== Hexadecane ==

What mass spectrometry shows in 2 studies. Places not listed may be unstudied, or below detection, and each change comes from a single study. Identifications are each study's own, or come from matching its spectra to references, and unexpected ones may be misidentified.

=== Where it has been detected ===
• cecal contents (Mus musculus with Clostridium sporogenes): 1 study
• feces (Mus musculus with Clostridium sporogenes): 1 study
• urine (Mus musculus): 1 study
• feces (Sus scrofa): 1 study
• feces (Sus scrofa with Escherichia coli): 1 study